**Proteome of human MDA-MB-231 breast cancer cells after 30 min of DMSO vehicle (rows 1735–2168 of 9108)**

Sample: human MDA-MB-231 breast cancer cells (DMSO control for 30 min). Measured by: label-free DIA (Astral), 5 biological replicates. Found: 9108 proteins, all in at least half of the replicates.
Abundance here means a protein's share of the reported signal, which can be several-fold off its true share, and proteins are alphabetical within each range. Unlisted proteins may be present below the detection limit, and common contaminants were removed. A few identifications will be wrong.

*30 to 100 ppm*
- ABHD10 – Palmitoyl-protein thioesterase ABHD10, mitochondrial
- ABI1 – Abl interactor 1
- ACAA1 – 3-ketoacyl-CoA thiolase, peroxisomal
- ACBD3 – Golgi resident protein GCP60
- ACOT1 – Acyl-coenzyme A thioesterase 1
- ACSS2 – Acetyl-coenzyme A synthetase, cytoplasmic
- ADD1 – Alpha-adducin
- AFAP1L2 – Actin filament-associated protein 1-like 2
- AFG2A – ATPase family gene 2 protein homolog A
- ALDH16A1 – Aldehyde dehydrogenase family 16 member A1
- ALG2 – Alpha-1,3/1,6-mannosyltransferase ALG2
- AP1G1 – AP-1 complex subunit gamma-1
- AP3B1 – AP-3 complex subunit beta-1
- APOO – MICOS complex subunit MIC26
- APP – Amyloid-beta precursor protein
- ARHGAP17 – Rho GTPase-activating protein 17
- ARHGAP18 – Rho GTPase-activating protein 18
- ARL6IP4 – ADP-ribosylation factor-like protein 6-interacting protein 4
- ARPP19 – cAMP-regulated phosphoprotein 19
- ATP2B1 – Plasma membrane calcium-transporting ATPase 1
- ATP5F1D – ATP synthase F(1) complex subunit delta, mitochondrial
- ATP5ME – ATP synthase F(0) complex subunit e, mitochondrial
- ATP6AP1 – V-type proton ATPase subunit S1
- ATP6V0D1 – V-type proton ATPase subunit d 1
- ATP6V1C1 – V-type proton ATPase subunit C 1
- BACC1 – BPTF-associated chromatin complex component 1
- BCL2L1 – Bcl-2-like protein 1
- BYSL – Bystin
- BZW2 – eIF5-mimic protein 1
- C12orf57 – Protein C10
- C3 – Complement C3
- C9orf78 – Splicing factor C9orf78
- CA13 – Carbonic anhydrase 13
- CASK – Peripheral plasma membrane protein CASK
- CAV2 – Caveolin-2
- CBX1 – Chromobox protein homolog 1
- CCAR1 – Cell division cycle and apoptosis regulator protein 1
- CCDC50 – Coiled-coil domain-containing protein 50
- CCNB1 – G2/mitotic-specific cyclin-B1
- CCS – Copper chaperone for superoxide dismutase
- CD47 – Leukocyte surface antigen CD47
- CD99L2 – CD99 antigen-like protein 2
- CDC23 – Cell division cycle protein 23 homolog
- CDKN2AIP – CDKN2A-interacting protein
- CELF1 – CUGBP Elav-like family member 1
- CENPF – Centromere protein F
- CEP170 – Centrosomal protein of 170 kDa
- CETN2 – Centrin-2
- CFL2 – Cofilin-2
- CHMP4A – Charged multivesicular body protein 4a
- CIAPIN1 – Anamorsin
- CISD2 – CDGSH iron-sulfur domain-containing protein 2
- CLDND1 – Claudin domain-containing protein 1
- CLIP1 – CAP-Gly domain-containing linker protein 1
- COA3 – Cytochrome c oxidase assembly factor 3 homolog, mitochondrial
- COA6 – Cytochrome c oxidase assembly factor 6 homolog
- COASY – Bifunctional coenzyme A synthase
- COL13A1 – Collagen alpha-1(XIII) chain
- COMMD8 – COMM domain-containing protein 8
- COPS6 – COP9 signalosome complex subunit 6
- CORO7 – Coronin-7
- COX15 – Heme A synthase COX15
- COX7C – Cytochrome c oxidase subunit 7C, mitochondrial
- CRIP2 – Cysteine-rich protein 2
- CRYZL1 – Quinone oxidoreductase-like protein 1
- CSNK2A2 – Casein kinase II subunit alpha'
- CST1 – Cystatin-SN
- CSTF1 – Cleavage stimulation factor subunit 1
- CSTF2 – Cleavage stimulation factor subunit 2
- CSTF2T – Cleavage stimulation factor subunit 2 tau variant
- CSTF3 – Cleavage stimulation factor subunit 3
- CUL2 – Cullin-2
- CUL5 – Cullin-5
- DAG1 – Dystroglycan 1
- DAP3 – Small ribosomal subunit protein mS29
- DDX20 – Probable ATP-dependent RNA helicase DDX20
- DDX41 – Probable ATP-dependent RNA helicase DDX41
- DERA – Deoxyribose-phosphate aldolase
- DHCR24 – Delta(24)-sterol reductase
- DHX30 – ATP-dependent RNA helicase DHX30
- DNAJC3 – DnaJ homolog subfamily C member 3
- DNAJC7 – DnaJ homolog subfamily C member 7
- DNMBP – Dynamin-binding protein
- DNMT1 – DNA (cytosine-5)-methyltransferase 1
- DNPEP – Aspartyl aminopeptidase
- DPM3 – Dolichol-phosphate mannosyltransferase subunit 3
- DPP9 – Dipeptidyl peptidase 9
- DRG1 – Developmentally-regulated GTP-binding protein 1
- DTD1 – D-aminoacyl-tRNA deacylase 1
- DYNC1LI2 – Cytoplasmic dynein 1 light intermediate chain 2
- ECM1 – Extracellular matrix protein 1
- EEA1 – Early endosome antigen 1
- EIF2AK2 – Interferon-induced, double-stranded RNA-activated protein kinase
- EIF2B1 – Translation initiation factor eIF2B subunit alpha
- EIF2B2 – Translation initiation factor eIF2B subunit beta
- EIF2B3 – Translation initiation factor eIF2B subunit gamma
- EIF2B5 – Translation initiation factor eIF2B subunit epsilon
- ELAC2 – Zinc phosphodiesterase ELAC protein 2
- EML4 – Echinoderm microtubule-associated protein-like 4
- ENDOD1 – Endonuclease domain-containing 1 protein
- ETHE1 – Persulfide dioxygenase ETHE1, mitochondrial
- EXOSC4 – Exosome complex component RRP41
- EXOSC6 – Exosome complex component MTR3
- FADS1 – Acyl-CoA (8-3)-desaturase
- FAH – Fumarylacetoacetase
- FAM162A – Protein FAM162A
- FAM98B – Protein FAM98B
- FERMT2 – Fermitin family homolog 2
- FHL2 – Four and a half LIM domains protein 2
- FKBP5 – Peptidyl-prolyl cis-trans isomerase FKBP5
- FKBP8 – Peptidyl-prolyl cis-trans isomerase FKBP8
- FLII – Protein flightless-1 homolog
- FOSL1 – Fos-related antigen 1
- FXR2 – RNA-binding protein FXR2
- GBA1 – Lysosomal acid glucosylceramidase
- GCSH – Glycine cleavage system H protein, mitochondrial
- GID8 – Glucose-induced degradation protein 8 homolog
- GIPC1 – PDZ domain-containing protein GIPC1
- GLRX5 – Glutaredoxin-related protein 5, mitochondrial
- GMDS – GDP-mannose 4,6 dehydratase
- GNAI3 – Guanine nucleotide-binding protein G(i) subunit alpha-3
- GNE – Bifunctional UDP-N-acetylglucosamine 2-epimerase/N-acetylmannosamine kinase
- GOLGA5 – Golgin subfamily A member 5
- GOLIM4 – Golgi integral membrane protein 4
- GPS1 – COP9 signalosome complex subunit 1
- GSDME – Gasdermin-E
- GTF2A1 – Transcription initiation factor IIA subunit 1
- GTF2F2 – General transcription factor IIF subunit 2
- GUK1 – Guanylate kinase
- H1-10 – Histone H1.10
- HACD3 – Very-long-chain (3R)-3-hydroxyacyl-CoA dehydratase 3
- HCCS – Holocytochrome c-type synthase
- HEATR1 – HEAT repeat-containing protein 1
- HMBS – Porphobilinogen deaminase
- HTATSF1 – 17S U2 SnRNP complex component HTATSF1
- HTRA2 – Serine protease HTRA2, mitochondrial
- ICAM1 – Intercellular adhesion molecule 1
- IDH3B – Isocitrate dehydrogenase [NAD] subunit beta, mitochondrial
- IFIT2 – Interferon-induced protein with tetratricopeptide repeats 2
- IGF2BP2 – Insulin-like growth factor 2 mRNA-binding protein 2
- IGF2R – Cation-independent mannose-6-phosphate receptor
- ILVBL – 2-hydroxyacyl-CoA lyase 2
- IMPA1 – Inositol monophosphatase 1
- IPO11 – Importin-11
- IPO9 – Importin-9
- IQGAP3 – Ras GTPase-activating-like protein IQGAP3
- IRGQ – Immunity-related GTPase family Q protein
- IST1 – IST1 homolog
- ITM2B – Integral membrane protein 2B
- IVD – Isovaleryl-CoA dehydrogenase, mitochondrial
- JAGN1 – Protein jagunal homolog 1
- JUP – Junction plakoglobin
- KCMF1 – E3 ubiquitin-protein ligase KCMF1
- KCTD12 – BTB/POZ domain-containing protein KCTD12
- KGD4 – Alpha-ketoglutarate dehydrogenase component 4
- KIF2C – Kinesin-like protein KIF2C
- KPNA6 – Importin subunit alpha-7
- LACTB2 – Endoribonuclease LACTB2
- LAMTOR3 – Ragulator complex protein LAMTOR3
- LAMTOR5 – Ragulator complex protein LAMTOR5
- LANCL1 – Glutathione S-transferase LANCL1
- LBR – Delta(14)-sterol reductase LBR
- LCP1 – Plastin-2
- LEMD2 – LEM domain-containing protein 2
- LLPH – Protein LLP homolog
- LNPEP – Leucyl-cystinyl aminopeptidase
- LNPK – Endoplasmic reticulum junction formation protein lunapark
- LRBA – Lipopolysaccharide-responsive and beige-like anchor protein
- LSM14A – Protein LSM14 homolog A
- LSM2 – U6 snRNA-associated Sm-like protein LSm2
- LYPLA1 – Acyl-protein thioesterase 1
- LZIC – Protein LZIC
- MAD2L1 – Mitotic spindle assembly checkpoint protein MAD2A
- MAGT1 – Dolichyl-diphosphooligosaccharide--protein glycosyltransferase subunit MAGT1
- MAN2B1 – Lysosomal alpha-mannosidase
- MAP2K3 – Dual specificity mitogen-activated protein kinase kinase 3
- MAP2K4 – Dual specificity mitogen-activated protein kinase kinase 4
- MAPKAPK2 – MAP kinase-activated protein kinase 2
- MAPRE2 – Microtubule-associated protein RP/EB family member 2
- MAVS – Mitochondrial antiviral-signaling protein
- MBP – Myelin basic protein
- MCMBP – Mini-chromosome maintenance complex-binding protein
- MCU – Calcium uniporter protein, mitochondrial
- ME1 – NADP-dependent malic enzyme
- ME2 – NAD-dependent malic enzyme, mitochondrial
- MEAK7 – MTOR-associated protein MEAK7
- METAP2 – Methionine aminopeptidase 2
- MFGE8 – Lactadherin
- MICOS13 – MICOS complex subunit MIC13
- MMP24OS – Protein MMP24OS
- MOCOS – Molybdenum cofactor sulfurase
- MON2 – Protein MON2 homolog
- MPHOSPH6 – M-phase phosphoprotein 6
- MPI – Mannose-6-phosphate isomerase
- MPRIP – Myosin phosphatase Rho-interacting protein
- MPST – 3-mercaptopyruvate sulfurtransferase
- MRPL13 – Large ribosomal subunit protein uL13m
- MRPL14 – Large ribosomal subunit protein uL14m
- MRPL15 – Large ribosomal subunit protein uL15m
- MRPL27 – Large ribosomal subunit protein bL27m
- MRPL28 – Large ribosomal subunit protein bL28m
- MRPL3 – Large ribosomal subunit protein uL3m
- MRPL30 – Large ribosomal subunit protein uL30m
- MRPL4 – Large ribosomal subunit protein uL4m
- MRPL43 – Large ribosomal subunit protein mL43
- MRPL44 – Large ribosomal subunit protein mL44
- MRPL50 – Large ribosomal subunit protein mL50
- MRPL53 – Large ribosomal subunit protein mL53
- MRPL57 – Large ribosomal subunit protein mL63
- MRPS22 – Small ribosomal subunit protein mS22
- MRPS30 – Large ribosomal subunit protein mL65
- MRPS31 – Small ribosomal subunit protein mS31
- MRPS35 – Small ribosomal subunit protein mS35
- MRPS6 – Small ribosomal subunit protein bS6m
- MT-ATP8 – ATP synthase F(0) complex subunit 8
- MTA2 – Metastasis-associated protein MTA2
- MTCH1 – Mitochondrial carrier homolog 1
- MTG1 – Mitochondrial ribosome-associated GTPase 1
- MTOR – Serine/threonine-protein kinase mTOR
- MTREX – Exosome RNA helicase MTR4
- MTX1 – Metaxin-1
- MXRA7 – Matrix-remodeling-associated protein 7
- MYD88 – Myeloid differentiation primary response protein MyD88
- MYG1 – MYG1 exonuclease
- NAE1 – NEDD8-activating enzyme E1 regulatory subunit
- NAGK – N-acetyl-D-glucosamine kinase
- NAXE – NAD(P)H-hydrate epimerase
- NCAPG – Condensin complex subunit 3
- NCAPH – Condensin complex subunit 2
- NCBP1 – Nuclear cap-binding protein subunit 1
- NDE1 – Nuclear distribution protein nudE homolog 1
- NDRG3 – Protein NDRG3
- NDUFA10 – NADH dehydrogenase [ubiquinone] 1 alpha subcomplex subunit 10, mitochondrial
- NDUFA13 – NADH dehydrogenase [ubiquinone] 1 alpha subcomplex subunit 13
- NDUFA9 – NADH dehydrogenase [ubiquinone] 1 alpha subcomplex subunit 9, mitochondrial
- NDUFAF2 – NADH dehydrogenase [ubiquinone] 1 alpha subcomplex assembly factor 2
- NDUFS2 – NADH dehydrogenase [ubiquinone] iron-sulfur protein 2, mitochondrial
- NDUFS7 – NADH dehydrogenase [ubiquinone] iron-sulfur protein 7, mitochondrial
- NDUFS8 – NADH dehydrogenase [ubiquinone] iron-sulfur protein 8, mitochondrial
- NECAP2 – Adaptin ear-binding coat-associated protein 2
- NECTIN2 – Nectin-2
- NEDD8 – Ubiquitin-like protein NEDD8
- NFU1 – NFU1 iron-sulfur cluster scaffold homolog, mitochondrial
- NHLRC2 – NHL repeat-containing protein 2
- NIPSNAP1 – Protein NipSnap homolog 1
- NOC2L – Nucleolar complex protein 2 homolog
- NOL3 – Nucleolar protein 3
- NOMO1 – BOS complex subunit NOMO1
- NOP2 – 28S rRNA (cytosine(4447)-C(5))-methyltransferase
- NPC1 – NPC intracellular cholesterol transporter 1
- NRBP1 – Nuclear receptor-binding protein
- NT5C3A – Cytosolic 5'-nucleotidase 3A
- NT5DC3 – 5'-nucleotidase domain-containing protein 3
- NUBP2 – Cytosolic Fe-S cluster assembly factor NUBP2
- NUDT2 – Bis(5'-nucleosyl)-tetraphosphatase [asymmetrical]
- NUP153 – Nuclear pore complex protein Nup153
- NUP205 – Nuclear pore complex protein Nup205
- NUP35 – Nucleoporin NUP35
- NUP43 – Nucleoporin Nup43
- NUP50 – Nuclear pore complex protein Nup50
- NUP54 – Nucleoporin p54
- NUP58 – Nucleoporin p58/p45
- OGT – UDP-N-acetylglucosamine--peptide N-acetylglucosaminyltransferase 110 kDa subunit
- OPA1 – Dynamin-like GTPase OPA1, mitochondrial
- OSBPL8 – Oxysterol-binding protein-related protein 8
- OXA1L – Mitochondrial inner membrane protein OXA1L
- PALLD – Palladin
- PARD6B – Partitioning defective 6 homolog beta
- PARP4 – Protein mono-ADP-ribosyltransferase PARP4
- PAWR – PRKC apoptosis WT1 regulator protein
- PAXBP1 – PAX3- and PAX7-binding protein 1
- PBK – Lymphokine-activated killer T-cell-originated protein kinase
- PCBP3 – Poly(rC)-binding protein 3
- PDCD10 – Programmed cell death protein 10
- PDP1 – [Pyruvate dehydrogenase [acetyl-transferring]]-phosphatase 1, mitochondrial
- PGP – Glycerol-3-phosphate phosphatase
- PHC2 – Polyhomeotic-like protein 2
- PHF5A – PHD finger-like domain-containing protein 5A
- PHYHD1 – Phytanoyl-CoA dioxygenase domain-containing protein 1
- PIP4K2A – Phosphatidylinositol 5-phosphate 4-kinase type-2 alpha
- PLAU – Urokinase-type plasminogen activator
- PLD3 – 5'-3' exonuclease PLD3
- PMM2 – Phosphomannomutase 2
- PMPCA – Mitochondrial-processing peptidase subunit alpha
- PMVK – Phosphomevalonate kinase
- PNPO – Pyridoxine-5'-phosphate oxidase
- POLR2G – DNA-directed RNA polymerase II subunit RPB7
- PPP1R7 – Protein phosphatase 1 regulatory subunit 7
- PPP6C – Serine/threonine-protein phosphatase 6 catalytic subunit
- PQBP1 – Polyglutamine-binding protein 1
- PREP – Prolyl endopeptidase
- PRKCI – Protein kinase C iota type
- PRPF38B – Pre-mRNA-splicing factor 38B
- PRPF4 – U4/U6 small nuclear ribonucleoprotein Prp4
- PRPF6 – Pre-mRNA-processing factor 6
- PRPSAP1 – Phosphoribosyl pyrophosphate synthase-associated protein 1
- PRPSAP2 – Phosphoribosyl pyrophosphate synthase-associated protein 2
- PSMB10 – Proteasome subunit beta type-10
- PSMD14 – 26S proteasome non-ATPase regulatory subunit 14
- PTGES2 – Prostaglandin E synthase 2
- PTMS – Parathymosin
- PTPN23 – Tyrosine-protein phosphatase non-receptor type 23
- PTRH2 – Peptidyl-tRNA hydrolase 2, mitochondrial
- PUM3 – Pumilio homolog 3
- PURA – Transcriptional activator protein Pur-alpha
- PYCARD – Apoptosis-associated speck-like protein containing a CARD
- QDPR – Dihydropteridine reductase
- RAB11FIP5 – Rab11 family-interacting protein 5
- RAB13 – Ras-related protein Rab-13
- RAB35 – Ras-related protein Rab-35
- RAB9A – Ras-related protein Rab-9A
- RABEP1 – Rab GTPase-binding effector protein 1
- RAD23A – UV excision repair protein RAD23 homolog A
- RANBP3 – Ran-binding protein 3
- RAP1A – Ras-related protein Rap-1A
- RAPH1 – Ras-associated and pleckstrin homology domains-containing protein 1
- RAVER1 – Ribonucleoprotein PTB-binding 1
- RBBP9 – Serine hydrolase RBBP9
- RBM12 – RNA-binding protein 12
- RBM4 – RNA-binding protein 4
- RER1 – Protein RER1
- RETREG3 – Reticulophagy regulator 3
- RFC4 – Replication factor C subunit 4
- RFC5 – Replication factor C subunit 5
- RIC8A – Chaperone Ric-8A
- RNF2 – E3 ubiquitin-protein ligase RING2
- ROCK2 – Rho-associated protein kinase 2
- RPL7L1 – Ribosomal protein uL30-like
- RRAS – Ras-related protein R-Ras
- RRM2 – Ribonucleoside-diphosphate reductase subunit M2
- RRP12 – RRP12-like protein
- RRS1 – Ribosome biogenesis regulatory protein homolog
- RTF2 – Replication termination factor 2
- RWDD1 – RWD domain-containing protein 1
- SAMHD1 – Deoxynucleoside triphosphate triphosphohydrolase SAMHD1
- SAP18 – Histone deacetylase complex subunit SAP18
- SBF1 – Myotubularin-related protein 5
- SCCPDH – Saccharopine dehydrogenase-like oxidoreductase
- SCFD1 – Sec1 family domain-containing protein 1
- SCO1 – Protein SCO1 homolog, mitochondrial
- SCYL1 – N-terminal kinase-like protein
- SDF2 – Stromal cell-derived factor 2
- SDF2L1 – Stromal cell-derived factor 2-like protein 1
- SDF4 – 45 kDa calcium-binding protein
- SDHC – Succinate dehydrogenase cytochrome b560 subunit, mitochondrial
- SEC23IP – SEC23-interacting protein
- SEC63 – Translocation protein SEC63 homolog
- SEL1L – Protein sel-1 homolog 1
- SEPTIN8 – Septin-8
- SF3A2 – Splicing factor 3A subunit 2
- SLC25A10 – Mitochondrial dicarboxylate carrier
- SLC25A11 – Mitochondrial 2-oxoglutarate/malate carrier protein
- SLC25A13 – Electrogenic aspartate/glutamate antiporter SLC25A13, mitochondrial
- SLC25A20 – Mitochondrial carnitine/acylcarnitine carrier protein
- SLC25A22 – Mitochondrial glutamate carrier 1
- SLC2A3 – Solute carrier family 2, facilitated glucose transporter member 3
- SLC35A4 – SLC35A4 upstream open reading frame protein
- SLC7A5 – Large neutral amino acids transporter small subunit 1
- SMAP1 – Stromal membrane-associated protein 1
- SMARCA5 – SWI/SNF-related matrix-associated actin-dependent regulator of chromatin subfamily A member 5
- SMC1A – Structural maintenance of chromosomes protein 1A
- SMC4 – Structural maintenance of chromosomes protein 4
- SNAP23 – Synaptosomal-associated protein 23
- SNW1 – SNW domain-containing protein 1
- SNX1 – Sorting nexin-1
- SNX6 – Sorting nexin-6
- SON – Protein SON
- SPAG9 – C-Jun-amino-terminal kinase-interacting protein 4
- SPANXC – Sperm protein associated with the nucleus on the X chromosome C
- SPART – Spartin
- SPC24 – Kinetochore protein Spc24
- SPPL2A – Signal peptide peptidase-like 2A
- SRGAP2 – SLIT-ROBO Rho GTPase-activating protein 2
- SRPRA – Signal recognition particle receptor subunit alpha
- SRPRB – Signal recognition particle receptor subunit beta
- STEAP3 – Metalloreductase STEAP3
- STX6 – Syntaxin-6
- SUPT5H – Transcription elongation factor SPT5
- SUPT6H – Transcription elongation factor SPT6
- TACC3 – Transforming acidic coiled-coil-containing protein 3
- TACO1 – Translational activator of cytochrome c oxidase 1
- TAP1 – Antigen peptide transporter 1
- TAPBP – Tapasin
- TBC1D23 – TBC1 domain family member 23
- TBC1D9B – TBC1 domain family member 9B
- TBCC – Tubulin-specific chaperone C
- TBL1XR1 – F-box-like/WD repeat-containing protein TBL1XR1
- TBL2 – Transducin beta-like protein 2
- TCEA1 – Transcription elongation factor A protein 1
- TCERG1 – Transcription elongation regulator 1
- TCIRG1 – V-type proton ATPase 116 kDa subunit a 3
- TFE3 – Transcription factor E3
- THOC2 – THO complex subunit 2
- THYN1 – Thymocyte nuclear protein 1
- TIMM23 – Mitochondrial import inner membrane translocase subunit Tim23
- TIMM8A – Mitochondrial import inner membrane translocase subunit Tim8 A
- TJP2 – Tight junction protein 2
- TMEM165 – Putative divalent cation/proton antiporter TMEM165
- TMEM30A – Cell cycle control protein 50A
- TNS3 – Tensin-3
- TOMM40 – Mitochondrial import receptor subunit TOM40 homolog
- TP53RK – EKC/KEOPS complex subunit TP53RK
- TPX2 – Targeting protein for Xklp2
- TRAM2 – Translocating chain-associated membrane protein 2
- TRAPPC3 – Trafficking protein particle complex subunit 3
- TRIM16 – Tripartite motif-containing protein 16
- TRIR – Telomerase RNA component interacting RNase
- TSNAX – Translin-associated protein X
- TST – Thiosulfate sulfurtransferase
- TTC12 – Tetratricopeptide repeat protein 12
- TTC9C – Tetratricopeptide repeat protein 9C
- TWF2 – Twinfilin-2
- TXLNA – Alpha-taxilin
- UBE2G1 – Ubiquitin-conjugating enzyme E2 G1
- UBE2G2 – Ubiquitin-conjugating enzyme E2 G2
- UBE2T – Ubiquitin-conjugating enzyme E2 T
- UBR4 – E3 ubiquitin-protein ligase UBR4
- UCK2 – Uridine-cytidine kinase 2
- UHRF1 – E3 ubiquitin-protein ligase UHRF1
- USP7 – Ubiquitin carboxyl-terminal hydrolase 7
- VAMP3 – Vesicle-associated membrane protein 3
- VPS28 – Vacuolar protein sorting-associated protein 28 homolog
- VPS33B – Vacuolar protein sorting-associated protein 33B
- WBP2 – WW domain-binding protein 2
- WDR12 – Ribosome biogenesis protein WDR12
- WDR70 – WD repeat-containing protein 70
- XPNPEP1 – Xaa-Pro aminopeptidase 1
- XPO5 – Exportin-5
- YIPF5 – Protein YIPF5
- YTHDF2 – YTH domain-containing family protein 2
- ZBTB38 – Zinc finger and BTB domain-containing protein 38
- ZC3HAV1 – Zinc finger CCCH-type antiviral protein 1
- ZFR – Zinc finger RNA-binding protein
- ZRANB2 – Zinc finger Ran-binding domain-containing protein 2